## Proteome changes in rifampicin-resistant rpoB H526Y Escherichia coli MG1655 versus wild type

The H526Y substitution lies in the rifampicin-binding pocket of the RNA polymerase beta subunit and is one of the most common resistance mutations in clinical isolates. It carries a fitness cost and alters transcription initiation, elongation and termination; this mutant is thought to elongate unusually fast and to be insensitive to ppGpp. Mid-log cultures of the mutant and its wild-type parent were compared by label-free proteomics.

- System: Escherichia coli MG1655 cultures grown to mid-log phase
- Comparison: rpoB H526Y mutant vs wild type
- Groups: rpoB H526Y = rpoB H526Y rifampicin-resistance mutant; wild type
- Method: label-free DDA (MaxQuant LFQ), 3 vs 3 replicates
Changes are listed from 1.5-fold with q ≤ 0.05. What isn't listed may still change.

Of 1994 proteins tested, 86 were higher and 50 lower in “rpoB H526Y” than in “wild type”.

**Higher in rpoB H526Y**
- puuC, NADP/NAD-dependent aldehyde dehydrogenase PuuC	30x, 3/3 agree
- narG, Respiratory nitrate reductase 1 alpha chain	29x, 3/3 agree
- narH, Respiratory nitrate reductase 1 beta chain	16x, 3/3 agree
- ydcS, Bifunctional polyhydroxybutyrate synthase / ABC transporter periplasmic binding protein	13x, 3/3 agree
- ilvA, L-threonine dehydratase biosynthetic IlvA	9.8x, 3/3 agree
- sdhD, Succinate dehydrogenase hydrophobic membrane anchor subunit	7.5x, 2/2 agree
- rnk, Regulator of nucleoside diphosphate kinase	5.2x, 3/3 agree
- ymgD, Uncharacterized protein YmgD	4.3x, 3/3 agree
- gluQ, Glutamyl-Q tRNA(Asp) synthetase	4.1x, 3/3 agree
- lsrB, Autoinducer 2-binding protein LsrB	3.6x, 3/3 agree
- mutT, 8-oxo-dGTP diphosphatase	3.5x, 3/3 agree
- ytfQ, Galactofuranose-binding protein YtfQ	3.4x, 3/3 agree
- apbE, FAD:protein FMN transferase	3.4x, 3/3 agree
- osmB, Osmotically-inducible lipoprotein B	3.3x, 3/3 agree
- gpr, L-glyceraldehyde 3-phosphate reductase	3.3x, 3/3 agree
- rbfA, 30S ribosome-binding factor	3.3x, 3/3 agree
- yeaD, Putative glucose-6-phosphate 1-epimerase	3.2x, 3/3 agree
- fucI, L-fucose isomerase	3.2x, 3/3 agree
- ompF, Outer membrane porin F	3x, 3/3 agree
- dauA, C4-dicarboxylic acid transporter DauA	3x, 3/3 agree
- ilvD, Dihydroxy-acid dehydratase	2.9x, 3/3 agree
- phoQ, Sensor protein PhoQ	2.9x, 3/3 agree
- lsrF, 3-hydroxy-5-phosphonooxypentane-2,4-dione thiolase	2.9x, 3/3 agree
- folP, Dihydropteroate synthase	2.9x, 3/3 agree
- ygdI, Uncharacterized lipoprotein YgdI	2.7x, 3/3 agree
- astD, N-succinylglutamate 5-semialdehyde dehydrogenase	2.7x, 3/3 agree
- mutM, Formamidopyrimidine-DNA glycosylase	2.7x, 3/3 agree
- dxr, 1-deoxy-D-xylulose 5-phosphate reductoisomerase	2.6x, 3/3 agree
- ymgG, UPF0757 protein YmgG	2.5x, 3/3 agree
- nusA, Transcription termination/antitermination protein NusA	2.5x, 3/3 agree
- tusE, Sulfurtransferase TusE	2.5x, 3/3 agree
- nusG, Transcription termination/antitermination protein NusG	2.5x, 3/3 agree
- dppA, Dipeptide-binding protein	2.4x, 3/3 agree
- obgE, GTPase ObgE/CgtA	2.4x, 3/3 agree
- gatB, PTS system galactitol-specific EIIB component	2.3x, 3/3 agree
- mltG, Endolytic murein transglycosylase	2.2x, 3/3 agree
- aldB, Aldehyde dehydrogenase B	2.2x, 3/3 agree
- yjeI, Uncharacterized protein YjeI	2.2x, 3/3 agree
- pyrE, Orotate phosphoribosyltransferase	2.2x, 3/3 agree
- grxB, Glutaredoxin 2	2.2x, 3/3 agree
- argT, Lysine/arginine/ornithine-binding periplasmic protein	2.2x, 3/3 agree
- gltA, Citrate synthase	2.2x, 3/3 agree
- truB, tRNA pseudouridine synthase B	2.2x, 3/3 agree
- aroD, 3-dehydroquinate dehydratase	2.2x, 3/3 agree
- dcyD, D-cysteine desulfhydrase	2.1x, 3/3 agree
- cysM, Cysteine synthase B	2.1x, 3/3 agree
- infB, Translation initiation factor IF-2	2.1x, 3/3 agree
- speB, Agmatinase	2.1x, 3/3 agree
- rpoD, RNA polymerase sigma factor RpoD	2.1x, 3/3 agree
- aldA, Lactaldehyde dehydrogenase	2.1x, 3/3 agree
- fadD, Long-chain-fatty-acid--CoA ligase	2.1x, 3/3 agree
- yghA, Uncharacterized oxidoreductase YghA	2.1x, 3/3 agree
- folC, Dihydrofolate synthase/folylpolyglutamate synthase	2x, 3/3 agree
- fumC, Fumarate hydratase class II	2x, 3/3 agree
- mlaB, Intermembrane phospholipid transport system binding protein MlaB	2x, 3/3 agree
- dnaG, DNA primase	2x, 3/3 agree
- modA, Molybdate-binding protein ModA	1.9x, 3/3 agree
- der, GTPase Der	1.9x, 3/3 agree
- rimP, Ribosome maturation factor RimP	1.9x, 3/3 agree
- ydcL, Uncharacterized lipoprotein YdcL	1.9x, 3/3 agree
- fadB, Fatty acid oxidation complex subunit alpha	1.9x, 3/3 agree
- ligA, DNA ligase	1.9x, 3/3 agree
- astC, Succinylornithine transaminase	1.9x, 3/3 agree
- dadA, D-amino acid dehydrogenase	1.9x, 3/3 agree
- dnaT, Replication restart protein DnaT	1.9x, 3/3 agree
- mnmE, tRNA modification GTPase MnmE	1.8x, 3/3 agree
- tcdA, tRNA threonylcarbamoyladenosine dehydratase	1.8x, 3/3 agree
- mgtA, Magnesium-transporting ATPase, P-type 1	1.8x, 3/3 agree
- galK, Galactokinase	1.8x, 3/3 agree
- asnB, Asparagine synthetase B [glutamine-hydrolyzing]	1.8x, 3/3 agree
- ybeD, UPF0250 protein YbeD	1.8x, 3/3 agree
- eno, Enolase	1.8x, 3/3 agree
- hdhA, 7alpha-hydroxysteroid dehydrogenase	1.8x, 3/3 agree
- rnd, Ribonuclease D	1.7x, 3/3 agree
- dnaJ, Chaperone protein DnaJ	1.7x, 3/3 agree
- rsmB, Ribosomal RNA small subunit methyltransferase B	1.7x, 3/3 agree
- lpxA, Acyl-[acyl-carrier-protein]--UDP-N-acetylglucosamine O-acyltransferase	1.6x, 3/3 agree
- lon, Lon protease	1.6x, 3/3 agree
- yfbU, UPF0304 protein YfbU	1.6x, 3/3 agree
- rpoB, DNA-directed RNA polymerase subunit beta	1.6x, 3/3 agree
- yeaG, Serine/threonine kinase YeaG	1.6x, 3/3 agree
- emrA, Multidrug export protein EmrA	1.5x, 3/3 agree
- fabZ, 3-hydroxyacyl-[acyl-carrier-protein] dehydratase FabZ	1.5x, 3/3 agree
- clpX, ATP-dependent Clp protease ATP-binding subunit ClpX	1.5x, 3/3 agree
- sdhB, Succinate dehydrogenase iron-sulfur subunit	1.5x, 3/3 agree
- aspC, Aspartate aminotransferase	1.5x, 3/3 agree

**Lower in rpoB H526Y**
- gadC, Glutamate/gamma-aminobutyrate antiporter	56x, 3/3 agree
- gadB/gadA, Glutamate decarboxylase beta	38x, 3/3 agree
- hdeB, Acid stress chaperone HdeB	20x, 3/3 agree
- hdeA, Acid stress chaperone HdeA	9.8x, 3/3 agree
- glsA1, Glutaminase 1	9.1x, 2/2 agree
- yfdI, Uncharacterized protein YfdI	8.2x, 3/3 agree
- acpS, Holo-[acyl-carrier-protein] synthase	4.5x, 2/2 agree
- yafK, Putative L,D-transpeptidase YafK	3.9x, 2/2 agree
- carA, Carbamoyl phosphate synthase small chain	3.5x, 3/3 agree
- ptsP, Phosphoenolpyruvate-dependent phosphotransferase system	3.5x, 3/3 agree
- barA, Signal transduction histidine-protein kinase BarA	3.3x, 3/3 agree
- carB, Carbamoyl phosphate synthase large chain	3.1x, 3/3 agree
- wbbL, Rhamnosyltransferase WbbL	2.7x, 3/3 agree
- rfbC, dTDP-4-dehydrorhamnose 3,5-epimerase	2.7x, 3/3 agree
- slp, Outer membrane protein Slp	2.7x, 3/3 agree
- pyrI, Aspartate carbamoyltransferase regulatory chain	2.5x, 3/3 agree
- ygjP, UTP pyrophosphatase	2.5x, 2/2 agree
- yghJ, Putative lipoprotein AcfD homolog	2.4x, 3/3 agree
- yfdH, Prophage bactoprenol glucosyl transferase homolog	2.4x, 3/3 agree
- glf, UDP-galactopyranose mutase	2.4x, 3/3 agree
- wbbK, Putative glycosyltransferase WbbK	2.3x, 3/3 agree
- rfbA, Glucose-1-phosphate thymidylyltransferase 1	2.3x, 3/3 agree
- proW, Glycine betaine/proline betaine transport system permease protein ProW	2.2x, 3/3 agree
- wbbI, Beta-1,6-galactofuranosyltransferase WbbI	2.2x, 3/3 agree
- ispD, 2-C-methyl-D-erythritol 4-phosphate cytidylyltransferase	2.1x, 3/3 agree
- pyrB, Aspartate carbamoyltransferase catalytic subunit	2.1x, 3/3 agree
- fecB, Fe(3+) dicitrate-binding periplasmic protein FecB	2.1x, 3/3 agree
- trmH, tRNA (guanosine(18)-2'-O)-methyltransferase	2.1x, 3/3 agree
- epmA, Elongation factor P--(R)-beta-lysine ligase	2x, 3/3 agree
- speD, S-adenosylmethionine decarboxylase proenzyme	2x, 3/3 agree
- codA, Cytosine deaminase	2x, 3/3 agree
- yfcL, Uncharacterized protein YfcL	1.9x, 3/3 agree
- pyrD, Dihydroorotate dehydrogenase (quinone)	1.9x, 3/3 agree
- speE, Polyamine aminopropyltransferase	1.9x, 3/3 agree
- pyrC, Dihydroorotase	1.8x, 3/3 agree
- fecE, Fe(3+) dicitrate transport ATP-binding protein FecE	1.8x, 3/3 agree
- proV, Glycine betaine/proline betaine transport system ATP-binding protein ProV	1.8x, 3/3 agree
- ylaC, Inner membrane protein YlaC	1.8x, 3/3 agree
- yhbY, RNA-binding protein YhbY	1.8x, 3/3 agree
- nagC, DNA-binding transcriptional dual regulator NagC	1.7x, 3/3 agree
- guaC, GMP reductase	1.7x, 3/3 agree
- rfbD, dTDP-4-dehydrorhamnose reductase	1.7x, 3/3 agree
- glnA, Glutamine synthetase	1.7x, 3/3 agree
- mprA, Transcriptional repressor MprA	1.6x, 3/3 agree
- potA, Spermidine/putrescine import ATP-binding protein PotA	1.6x, 3/3 agree
- potD, Spermidine/putrescine-binding periplasmic protein	1.6x, 3/3 agree
- rfbB, dTDP-glucose 4,6-dehydratase 1	1.6x, 3/3 agree
- prs, Ribose-phosphate pyrophosphokinase	1.5x, 3/3 agree
- infC, Translation initiation factor IF-3	1.5x, 3/3 agree
- clpB, Chaperone protein ClpB	1.5x, 3/3 agree

The glutamate-dependent acid resistance system (GadA/B, GadC, HdeA, HdeB, glutaminase GlsA1) is strongly lower in the mutant, and several enzymes of de novo pyrimidine synthesis (CarA, CarB, PyrB, PyrI, PyrC) and of dTDP-rhamnose and O-antigen assembly (RfbA, RfbB, RfbC, Glf, WbbI, WbbK, WbbL) are also reduced. Nitrate reductase subunits NarG and NarH and the aldehyde dehydrogenase PuuC rise most. As a single mutant strain compared with its parent, some differences could stem from secondary mutations rather than the rpoB change itself.